== Phosphatidylinositol-3-phosphate phosphatase MTMR1 (MTMR1), Homo sapiens (entries 1 to 223 of 446) ==

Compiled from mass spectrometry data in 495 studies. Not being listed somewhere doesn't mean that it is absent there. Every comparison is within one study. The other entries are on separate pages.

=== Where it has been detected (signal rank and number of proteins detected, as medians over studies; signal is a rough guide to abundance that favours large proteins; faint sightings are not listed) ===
  cholangiocytes  rank 730 of 7500 (1 study)
  Merkel cell carcinoma xenograft tumor (Homo sapiens with Mus musculus)  rank 1000 of 11000 (1 study)
  iPSC-derived dopaminergic neurons  rank 1300 of 8800 (1 study)
  soleus muscle  rank 1100 of 5800 (1 study)
  jejunal enterocytes  rank 1300 of 6200 (1 study)
  hippocampal graft (Homo sapiens with Mus musculus)  rank 1500 of 7600 (1 study)
  jejunal mucosa  rank 1600 of 6400 (1 study)
  prefrontal cortex  rank 2000 of 8500 (1 study)
  LM2 cells  rank 1900 of 7400 (1 study)
  CA1 region of hippocampus  rank 1600 of 5300 (1 study)
  white matter  rank 1900 of 6900 (1 study)
  iPSC-derived cortical neurons  rank 1600 of 4600 (1 study)
  NCI-H929 cells  rank 2200 of 8500 (1 study)
  MCF7 and T47D cells  rank 2000 of 7400 (1 study)
  umbilical vein endothelial cells  rank 1900 of 5900 (2 studies, 480 to 3200)
  SNU-C5 cells (Homo sapiens with Escherichia coli)  rank 2400 of 9100 (1 study)
  KBM-7 cells  rank 2100 of 7500 (1 study)
  CD4+CCR6+ T cells  rank 1800 of 5000 (1 study)
  entorhinal cortex  rank 1800 of 4800 (1 study)
  organotypic epidermis  rank 2100 of 6700 (1 study)
  limbal epithelial stem cells  rank 1700 of 4100 (1 study)
  NCI-H1568 cells  rank 2200 of 7200 (1 study)
  SNU-C5 cells  rank 2300 of 8000 (1 study)
  head and neck squamous cell carcinoma tumor  rank 2500 of 9200 (1 study)
  perirhinal cortex  rank 1900 of 4900 (1 study)
  cultured cancer cells  rank 2400 of 8300 (1 study)
  JeKo-1 cells  rank 2000 of 5500 (1 study)
  GSC456 glioblastoma stem cells  rank 2200 of 7000 (1 study)
  colorectal cancer organoids  rank 2200 of 6400 (1 study)
  naive T cells  rank 2000 of 5400 (1 study)
  ARPE-19 cells  rank 2200 of 6600 (2 studies, 1700 to 2700)
  cerebral cortex  rank 2100 of 5600 (3 studies, 1900 to 2400)
  hippocampus  rank 1800 of 4200 (3 studies, 1700 to 1900)
  Ishikawa cells  rank 2300 of 6800 (1 study)
  foreskin fibroblasts  rank 2400 of 7200 (1 study)
  memory T cells  rank 2100 of 5500 (1 study)
  temporal cortex  rank 2000 of 4800 (2 studies)
  peripheral blood mononuclear cells  rank 2300 of 6100 (2 studies, 1900 to 2600)
  tonsil  rank 2100 of 5000 (1 study)
  iPSC-derived neurons  rank 2600 of 7400 (4 studies, 2300 to 3900)
  JJN-3 cells  rank 2800 of 8400 (1 study)
  middle temporal gyrus  rank 1800 of 3200 (1 study)
  2-cell embryo  rank 2400 of 6100 (1 study)
  cerebellum  rank 1800 of 3500 (2 studies, 1700 to 1900)
  germinal vesicle oocytes  rank 2400 of 6000 (1 study)
  iPSC-derived neuronal cells  rank 2700 of 7600 (1 study)
  BxPC-3 cells  rank 1800 of 3400 (2 studies)
  bladder cancer cell lines  rank 2200 of 4900 (1 study)
  jejunal enteroids  rank 2600 of 6700 (1 study)
  kidney tubular epithelial cells  rank 3000 of 9200 (1 study)
  prostate tumor orthograft (Homo sapiens with Mus musculus)  rank 1700 of 3100 (1 study)
  retinal pigment epithelium  rank 2700 of 7100 (1 study)
  brain  rank 2200 of 4900 (4 studies, 1700 to 2700)
  telencephalic organoids  rank 2500 of 5900 (1 study)
  pancreatic cancer cell lines  rank 1900 of 3500 (1 study)
  parietal cortex  rank 2000 of 3700 (1 study)
  iPSC-derived retinal pigment epithelium  rank 2800 of 7600 (1 study)
  sensorimotor cortex  rank 1800 of 3200 (1 study)
  premotor cortex  rank 2000 of 3700 (1 study)
  neurons  rank 2500 of 5800 (1 study)
  double-positive cells  rank 2500 of 5800 (1 study)
  LS180 cells  rank 3400 of 11000 (1 study)
  dermal microvascular endothelial cells  rank 2700 of 6700 (2 studies, 2500 to 2900)
  T24 cells  rank 2900 of 7700 (2 studies, 1600 to 4300)
  Panc 10.05 cells  rank 2500 of 5500 (1 study)
  MAST109 cells  rank 3100 of 8700 (1 study)
  cortical organoids  rank 2300 of 4900 (3 studies, 1900 to 2500)
  subcutaneous adipose tissue  rank 2100 of 3900 (1 study)
  induced neurons  rank 2900 of 7600 (3 studies, 2700 to 3100)
  HCCLM3 cells  rank 2600 of 5800 (1 study)
  cerebral organoids  rank 2700 of 6500 (6 studies, 2200 to 3100)
  SaOS-2 cells  rank 2800 of 7000 (1 study)
  melanoma cells  rank 2900 of 7400 (1 study)
  Calu-3 cells (Homo sapiens with Severe acute respiratory syndrome coronavirus 2)  rank 2900 of 7400 (4 studies, 1700 to 4300)
  mammary xenograft tumor (Homo sapiens with Mus musculus)  rank 3100 of 8100 (1 study)
  HL-60 cells  rank 2600 of 5600 (2 studies, 1900 to 3200)
  U937 cells  rank 2900 of 7300 (1 study)
  Mast97 cells  rank 3200 of 8700 (1 study)
  QBI-293 cells  rank 2900 of 7000 (1 study)
  glioblastoma cells  rank 2900 of 7200 (3 studies, 2700 to 4700)
  choroid plexus organoids  rank 2800 of 6300 (1 study)
  midbrain organoids  rank 2800 of 6300 (1 study)
  blood neutrophils  rank 2500 of 5000 (1 study)
  blastocyst  rank 2700 of 5800 (1 study)
  conventional CD4+ T cells  rank 1900 of 3000 (1 study)
  MDA-MB-468 cells  rank 2900 of 6700 (3 studies, 2300 to 4600)
  occipital cortex  rank 2200 of 3800 (1 study)
  regulatory T cells  rank 2000 of 3100 (1 study)
  thoracic aorta  rank 3000 of 6800 (1 study)
  HEK293A cells  rank 2400 of 4400 (1 study)
  dorsolateral prefrontal cortex  rank 1900 of 2800 (1 study)
  T47D cells  rank 2700 of 5700 (4 studies, 2500 to 4000)
  LS1034 cells  rank 3200 of 7900 (1 study)
  dentate gyrus  rank 2500 of 4900 (1 study)
  glioma stem cells  rank 3300 of 8500 (2 studies, 2700 to 4000)
  pancreatic islets  rank 2500 of 4700 (1 study)
  iPSC-derived neural cells  rank 3300 of 8300 (1 study)
  Ramos cells  rank 3000 of 6600 (3 studies, 650 to 3300)
  olfactory bulb  rank 2100 of 3300 (1 study)
  HAP1 cells  rank 3100 of 7200 (8 studies, middle half 2700 to 3400)
  KCNR cells  rank 3400 of 8700 (1 study)
  Hs 578T cells  rank 2700 of 5500 (1 study)
  SW480 cells  rank 3300 of 7900 (5 studies, 3100 to 4100)
  MDA-MB-231 cells  rank 3000 of 6600 (11 studies, middle half 2500 to 3800)
  HEK293T cells (Homo sapiens with Severe acute respiratory syndrome coronavirus 2)  rank 2700 of 5200 (1 study)
  Flp-In 293 cells  rank 3200 of 7700 (1 study)
  prostate cancer organoids  rank 3100 of 7100 (1 study)
  temporal lobe  rank 2300 of 3800 (1 study)
  T cells  rank 2700 of 5100 (3 studies, 2500 to 3600)
  skin tumor  rank 3000 of 6500 (1 study)
  RKO cells  rank 3200 of 7100 (2 studies, 1800 to 4600)
  iPSC-derived astrocytes (Homo sapiens with JC polyomavirus)  rank 3300 of 7600 (1 study)
  Flp-In T-REx 293 cells  rank 3400 of 8300 (1 study)
  RC-K8 cells  rank 3400 of 7800 (1 study)
  MDA-MB-231-LM2 cells  rank 2900 of 5600 (1 study)
  T-REx-293 cells  rank 3200 of 7100 (2 studies, 2700 to 3700)
  MM.1S cells  rank 3200 of 6800 (5 studies, 2100 to 3500)
  frontal cortex  rank 2400 of 3900 (4 studies, 1700 to 2700)
  esophagus  rank 3000 of 6000 (1 study)
  A431 cells  rank 3500 of 8000 (2 studies, 3200 to 3800)
  medulloblastoma tumor  rank 3600 of 8300 (1 study)
  D283 Med cells  rank 3900 of 9600 (1 study)
  mammary epithelial and breast cancer cell lines  rank 2600 of 4300 (1 study)
  OPM-2 cells  rank 3600 of 8100 (1 study)
  bone marrow mesenchymal stem cells  rank 3000 of 5500 (2 studies, 1800 to 4100)
  CHME3 cells  rank 2500 of 3800 (1 study)
  HEK293 cells  rank 3400 of 7100 (32 studies, middle half 2800 to 4000)
  SH-SY5Y cells  rank 3600 of 8000 (10 studies, middle half 3300 to 4100)
  pericytes  rank 3200 of 6500 (1 study)
  keratinocytes  rank 2600 of 4300 (3 studies, 2600 to 2900)
  TIG-3 cells  rank 3300 of 6700 (1 study)
  VCaP cells  rank 3400 of 7100 (1 study)
  AMO-1 cells  rank 2900 of 5300 (1 study)
  lymphoma cell lines  rank 3900 of 9100 (1 study)
  lentoid bodies  rank 3800 of 8700 (1 study)
  HCT-15 cells  rank 3000 of 5400 (1 study)
  NCI-H660 cells  rank 4000 of 9500 (1 study)
  liver  rank 3200 of 6100 (2 studies, 2800 to 3600)
  SW480 and SW620 cells  rank 2500 of 3700 (1 study)
  NLF cells  rank 2500 of 3600 (1 study)
  placenta barrier model  rank 3500 of 7000 (1 study)
  pancreatic cancer cells  rank 3500 of 7000 (2 studies, 3100 to 3900)
  K029A cells  rank 3400 of 6600 (1 study)
  MIA PaCa-2 cells  rank 3400 of 6500 (4 studies, 2400 to 5000)
  patient-derived glioblastoma cells  rank 2700 of 4100 (1 study)
  HaCaT cells (Homo sapiens with Human alphaherpesvirus 1)  rank 3400 of 6600 (1 study)
  pancreatic tumor  rank 3800 of 8200 (2 studies, 3600 to 4000)
  HT-1080 cells  rank 3800 of 8200 (1 study)
  skin organoid epidermis  rank 3600 of 7100 (1 study)
  OE33 cells  rank 2900 of 4600 (2 studies, 2500 to 3200)
  Calu-3 cells  rank 3700 of 7400 (2 studies, 2600 to 4700)
  LNCaP AI cells  rank 3500 of 6700 (1 study)
  SK-MEL-28 cells  rank 4400 of 11000 (1 study)
  OCI-Ly1 cells  rank 3800 of 7900 (1 study)
  OECM-1 cells  rank 3500 of 6700 (1 study)
  kidney  rank 3400 of 6400 (1 study)
  HEK293T cells  rank 3400 of 6300 (28 studies, middle half 2800 to 3700)
  SW620 cells  rank 3500 of 6800 (3 studies, 3100 to 3800)
  lung  rank 4200 of 9800 (2 studies, 4200 to 4300)
  hTERT RPE-1 cells  rank 3800 of 7800 (2 studies, 3000 to 4500)
  bronchial epithelial cells  rank 3200 of 5500 (1 study)
  H441 cells  rank 3800 of 7700 (2 studies, 3700 to 3900)
  brainstem  rank 2700 of 4000 (1 study)
  bronchial epithelial cells (Homo sapiens with Severe acute respiratory syndrome-related coronavirus)  rank 3200 of 5400 (1 study)
  nasal mucosa  rank 2700 of 4000 (1 study)
  cultured breast cell line  rank 3600 of 6900 (1 study)
  substantia nigra  rank 3100 of 5000 (2 studies, 3000 to 3100)
  medulloblastoma  rank 3800 of 7700 (2 studies, 3600 to 4000)
  PSN1 cells  rank 4100 of 8900 (1 study)
  SK-BR-3 cells  rank 3200 of 5600 (1 study)
  embryonic stem cells  rank 3900 of 8100 (4 studies, 3300 to 4800)
  OVCAR-3 cells  rank 4100 of 8700 (2 studies, 4000 to 4200)
  KM12C cells  rank 3600 of 6800 (1 study)
  T-ALL cells  rank 3800 of 7500 (1 study)
  SK-MEL-147 cells  rank 3900 of 8000 (1 study)
  GP2d cells  rank 3500 of 6200 (1 study)
  bone marrow plasma cells  rank 3400 of 5900 (1 study)
  SUM159PT cells  rank 3400 of 6000 (4 studies, 2400 to 3800)
  embryoid bodies  rank 3800 of 7200 (1 study)
  A673 cells  rank 3500 of 6300 (1 study)
  bronchial epithelial cells (Homo sapiens with Severe acute respiratory syndrome coronavirus 2)  rank 3200 of 5400 (1 study)
  pericytes (Homo sapiens with Human immunodeficiency virus 1 with Severe acute respiratory syndrome coronavirus 2)  rank 3600 of 6500 (1 study)
  Panc-1 cells  rank 3600 of 6600 (5 studies, 3600 to 4100)
  high-grade glioma  rank 3000 of 4600 (1 study)
  mesenchymal stem cells  rank 3900 of 7500 (1 study)
  anterior lens capsule  rank 3300 of 5500 (1 study)
  HFFF2 cells  rank 3700 of 6700 (1 study)
  SNU-423 cells  rank 3700 of 6600 (1 study)
  A-498 cells  rank 3900 of 7400 (1 study)
  osteoblasts  rank 3800 of 7100 (1 study)
  HaCaT cells  rank 3900 of 7500 (4 studies, 2600 to 4800)
  lung adenocarcinoma cells  rank 3800 of 7100 (2 studies)
  MCF10A cells  rank 3900 of 7300 (4 studies, 3400 to 4400)
  skeletal muscle  rank 3200 of 5100 (1 study)
  synovial fibroblasts  rank 3500 of 6000 (1 study)
  fibroblasts (Homo sapiens with Murine respirovirus)  rank 3900 of 7300 (1 study)
  osteosarcoma cells  rank 3800 of 7100 (1 study)
  prostate cancer cells  rank 4500 of 9600 (1 study)
  K562 cells  rank 3800 of 7000 (10 studies, middle half 3100 to 4300)
  neural stem cells  rank 4200 of 8400 (2 studies, 4000 to 4400)
  iPSC-derived microglia  rank 3800 of 6700 (2 studies, 3000 to 4600)
  CD4+ T cells  rank 4000 of 7700 (2 studies, 3600 to 4500)
  patient-derived tumoroids  rank 3700 of 6600 (1 study)
  HUVEC-CS cells  rank 3600 of 5900 (1 study)
  pericytes (Homo sapiens with Severe acute respiratory syndrome coronavirus 2)  rank 3700 of 6500 (1 study)
  monocyte-derived macrophages  rank 3500 of 5800 (2 studies, 3200 to 3800)
  Huh7 cells (Homo sapiens with SARS coronavirus)  rank 3700 of 6500 (1 study)
  HEK293 Flp-In cells  rank 4200 of 8400 (1 study)
  A375 cells  rank 3900 of 7100 (6 studies, 1700 to 4400)
  KM12SM cells  rank 3800 of 6700 (1 study)
  22Rv1 cells  rank 3700 of 6300 (4 studies, 3100 to 4100)
  liver spheroids  rank 3600 of 5900 (1 study)
  293T cells  rank 4000 of 7600 (1 study)
  HCT116 cells  rank 3900 of 7000 (12 studies, middle half 3300 to 4200)
  fibroblasts  rank 4000 of 7300 (3 studies, 2900 to 4900)
  iPSC-derived astrocytes  rank 3900 of 6900 (3 studies, 3500 to 4300)
  293T cells (Homo sapiens with Severe acute respiratory syndrome coronavirus 2)  rank 4100 of 7600 (1 study)
  LX-2 cells  rank 4000 of 7300 (2 studies, 3500 to 4500)
  HT-29 cells  rank 4300 of 8300 (4 studies, 1700 to 4700)
  urothelial cells  rank 4100 of 7500 (1 study)
  brain organoids (Homo sapiens with Oropouche virus)  rank 3400 of 5200 (1 study)
  giant cell tumor of bone cells  rank 3900 of 7000 (1 study)
  urothelial cells (Homo sapiens with BK polyomavirus)  rank 4100 of 7500 (1 study)